Fpgs (Folylpolyglutamate synthase, mitochondrial) in Mus musculus

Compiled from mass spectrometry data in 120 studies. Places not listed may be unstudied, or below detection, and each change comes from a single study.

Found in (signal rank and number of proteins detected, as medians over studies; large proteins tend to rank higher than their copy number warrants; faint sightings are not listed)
late 1-cell embryo [no. 1300 of 5200 (2 studies, 920 to 1600)]
MII oocytes [no. 1300 of 5200 (3 studies, 1100 to 1800)]
oocytes and preimplantation embryos [no. 960 of 2600 (1 study)]
late 2-cell embryo [no. 1400 of 5200 (2 studies, 910 to 1800)]
4-cell embryo [no. 900 of 2000 (3 studies, 890 to 1800)]
1-cell embryo [no. 920 of 2000 (2 studies)]
2-cell embryo [no. 900 of 1800 (2 studies, 880 to 920)]
8-cell embryo [no. 1100 of 2400 (3 studies, 940 to 2200)]
metaphase II oocytes [no. 1100 of 1600 (1 study)]
E0771 cells [no. 2200 of 6000 (1 study)]
gastruloids [no. 2500 of 5000 (1 study)]
CGR8 cells [no. 2800 of 6000 (1 study)]
embryonic stem cells [no. 2700 of 5000 (23 studies, middle half 2300 to 3000)]
CD8+ T cells [no. 3200 of 6800 (5 studies, 2200 to 4400)]
CLU177 cells [no. 2500 of 4100 (1 study)]
activated CD4+ T cells [no. 2800 of 4800 (1 study)]
BV-2 cells [no. 3100 of 6200 (3 studies, 3000 to 5200)]
preCFU-E bone marrow progenitors [no. 2700 of 4400 (1 study)]
blood progenitor cells [no. 3800 of 8300 (1 study)]
spermatocytes [no. 3500 of 7000 (1 study)]
Ba/F3 cells [no. 3100 of 5300 (2 studies, 3000 to 3200)]
activated splenocytes [no. 3000 of 5000 (1 study)]
small cell lung cancer cells [no. 3300 of 5700 (1 study)]
embryo [no. 3200 of 5400 (2 studies, 2400 to 4000)]
Pfa1 cells [no. 2800 of 4100 (1 study)]
activated B cells [no. 4000 of 7800 (2 studies, 3000 to 5100)]
spermatogonia [no. 3600 of 5900 (2 studies, 3000 to 4100)]
lung adenocarcinoma cells [no. 3500 of 5500 (1 study)]
liver [no. 3800 of 6500 (19 studies, middle half 3500 to 4600)]
pluripotent stem cells [no. 4100 of 7000 (1 study)]
brain [no. 4500 of 8200 (2 studies, 2000 to 7100)]
anterior presomitic mesoderm [no. 4400 of 7500 (1 study)]
Hepa 1-6 cells [no. 4500 of 7800 (1 study)]
hepatoma cells [no. 4700 of 8600 (1 study)]
hepatocytes [no. 4500 of 7700 (2 studies)]
posterior presomitic mesoderm [no. 4400 of 7400 (1 study)]
somites [no. 4500 of 7500 (1 study)]
kidney tubules [no. 4100 of 6100 (2 studies, 3900 to 4200)]
ML-1 cells [no. 4400 of 7000 (1 study)]
kidney [no. 4400 of 6800 (5 studies, 3100 to 5500)]
embryonic fibroblasts [no. 4500 of 6900 (10 studies, middle half 3900 to 4600)]
B16-F10 cells [no. 4700 of 7400 (1 study)]
testis [no. 4600 of 7200 (1 study)]
NIH-3T3 cells [no. 4600 of 6800 (1 study)]
spinal cord stem cell cultures [no. 4900 of 7700 (1 study)]
IMG microglial cells [no. 5100 of 8300 (1 study)]
B cells [no. 4900 of 7500 (1 study)]
colon epithelial cells [no. 4900 of 7700 (1 study)]
pancreatic islets [no. 5400 of 8500 (2 studies, 5300 to 5500)]
lung [no. 6700 of 9700 (1 study)]

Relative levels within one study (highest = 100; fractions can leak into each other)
late 1-cell embryo 100, late 2-cell embryo 99, MII oocytes 93, 4-cell embryo 92, down to blastocyst 34
liver 100, kidney 69, brain 35
fractions of 4T1 cells: blebbisomes 100, motile vesicles 54, 2800 g pellet 23, small extracellular vesicles 17, down to large extracellular vesicles 12

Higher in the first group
primary B cells from mouse lymph nodes, activated in culture; LPS + IL-4 stimulation vs naive: 2.9x (n=3)
splenic CD23+ B cells from mice, purified and stimulated in vitro; TLR9 ligand added vs none, in wild-type B cells stimulated with anti-IgM and anti-CD40: 1.3x (n=4)
B cells purified from lymph nodes of adult C57BL/6 mice; anti-CD40 + IL-4 (40 h) vs naive: 8.7x (n=3)
B cells purified from lymph nodes of adult C57BL/6 mice; anti-IgM (40 h) vs naive: 6.7x (n=3)
B cells purified from lymph nodes of adult C57BL/6 mice; anti-IgM + anti-CD40 (40 h) vs naive: 12x (n=3)
B cells purified from lymph nodes of adult C57BL/6 mice; anti-IgM + anti-CD40 + IL-4 (40 h) vs naive: 13x (n=3)
B cells purified from lymph nodes of adult C57BL/6 mice; anti-IgM + IL-4 (40 h) vs naive: 12x (n=3)
primary CD4+ T cells from mice transduced with an empty vector; CD3/CD28 activation for 24 h vs non-stimulated, empty vector: 3x (n=4)
primary CD4+ T cells from mice transduced with an empty vector; CD3/CD28 activation for 48 h vs non-stimulated, empty vector: 3.5x (n=4)
CD8+ T cells from wild-type mice; CD3/CD28 stimulation for 48 h vs not stimulated, Foxk1 knockout: 3.7x (n=4)
mouse embryonic fibroblasts and early iPSC colonies during reprogramming with Yamanaka factors; CYLD-deficient vs wild-type, day 4 of reprogramming: 1.7x (n=3)
mouse embryonic fibroblasts and early iPSC colonies during reprogramming with Yamanaka factors; day 3 vs day 0 of reprogramming, wild-type: 2.7x (n=3)
mouse embryonic fibroblasts and early iPSC colonies during reprogramming with Yamanaka factors; day 3 vs day 0 of reprogramming, CYLD-deficient: 3.8x (n=3)
immortalized mouse embryonic fibroblasts; Clpp knockout vs control, both with non-targeting siRNA: 1.7x (n=3)
immortalized mouse embryonic fibroblasts; Clpp knockout plus Lonp1 knockdown vs control: 1.8x (n=3)
female 1.8 XX mouse embryonic stem cells; XO vs XX wild type: 1.5x (n=6)
epiblast-like cells differentiated for 48 h from mouse J1 embryonic stem cells vs naive mouse J1 embryonic stem cells cultured in 2i/LIF; epiblast-like cells (48 h differentiation) vs naive embryonic stem cells, both wild type: 1.5x (n=3)
liver of mice; liver-specific Lonp1 knockout vs wild type: 2.6x (n=3)
cultured NG2-positive pericytes from mouse skin; siRNA knockdown vs negative control siRNA: 2x (n=3)

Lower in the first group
primary B cells from mouse lymph nodes, activated in culture; rapamycin vs no rapamycin, both with anti-IgM + anti-CD40 + IL-4: 3.6x (n=3)
mouse Ba/F3 pro-B cells expressing JAK2 V617F; Ybx1 shRNA knockdown vs non-targeting shRNA: 1.6x (n=4)
mouse Ba/F3 cells expressing FLT3-ITD with the insertion in the juxtamembrane domain; quizartinib (24 h) vs untreated: 2.7x (n=4)
mouse Ba/F3 cells expressing FLT3-ITD with the insertion in the tyrosine kinase domain; quizartinib (24 h) vs untreated: 2.4x (n=4)
cultured Kras-driven mouse cancer cells (PMXS vector control line); 24 h starvation vs untreated: 1.3x (n=3)
EpCAM+ colonic epithelial cells sorted from distal colon of C57BL/6 mice; C. rodentium-attached vs non-attached cells, wild-type infection at 6 dpi: 2.1x (n=3)
in vitro activated cytotoxic T lymphocytes from mouse, maintained in IL-2; cycloheximide vs none, during 4.5 h anti-CD3 restimulation, wild type: 2.3x (n=4)
cultured early preimplantation embryos of mice; cycloheximide (12 h) vs untreated (12 h): 2.6x (n=2)
mouse E14Tg2a embryonic stem cells; 2iL to serum/LIF for 1 day vs 2iL: 1.7x (n=3)
mouse EPP2 pancreatic cancer cells with doxycycline-induced Cas9; 50 nM rapamycin (40 h) vs DMSO in Ctu1 knockout cells: 1.6x (n=5)
mouse EPP2 pancreatic cancer cells with doxycycline-induced Cas9; 50 nM rapamycin (40 h) vs DMSO in Elp3 knockout cells: 1.6x (n=5)
mouse embryonic stem cell-derived gastruloids; 96 h vs 0 h: 2x (n=3)
mouse embryonic stem cell-derived gastruloids; 120 h vs 0 h: 2x (n=3)
mouse embryonic stem cell-derived gastruloids; 72 h vs 0 h: 1.8x (n=3)
mini-gut organoids grown from mouse Lgr5+ intestinal stem cells in Matrigel; differentiated enterocyte-like state (Wnt inhibition with IWP-2) vs crypt-like state (Wnt stimulation with CHIR99021): 1.7x (n=3)
mini-gut organoids grown in Matrigel from mouse Lgr5+ intestinal stem cells; differentiated (Wnt inhibition, IWP-2) vs crypt-like (Wnt stimulation, CHIR99021): 2.1x (n=3)
livers of adult female mice after 24 h fasting; hepatocyte Tsc1 knockout with RagA GTP vs wild type: 1.5x (n=4)
quiescent primary lung fibroblasts from mice, grown to confluence in culture; 450 mOsm/l medium vs 350 mOsm/l control, both at 37 °C: 1.4x (n=2)
primary myoblasts isolated from mouse gastrocnemius muscle and expanded in culture; ERK inhibitor (24 h) vs DMSO: quantified only in DMSO control (n=3)
sorted male germ cells from mouse testis; zygotene vs leptotene spermatocytes: 13x (n=3)

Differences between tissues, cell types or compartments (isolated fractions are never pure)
extracellular vesicles from mouse 4T1 breast cancer cells; MoVes vs small EVs: 3.6x higher (n=3)
extracellular vesicles from mouse 4T1 breast cancer cells; MoVes vs large EVs: 3.9x higher (n=3)
FACS-sorted cells from mouse embryonic stem cell-derived gastruloids; BFP-positive vs reporter-negative cells: 2.4x higher (n=3)
Mus musculus; kidney vs brain: 1.9x higher (n=2)
Mus musculus; liver vs brain: 2.8x higher (n=2)
mouse neural stem cells; nucleus vs whole cell input: 3.1x lower (n=4)
mouse neural stem cells; nucleus vs cytosol: 3.9x lower (n=4)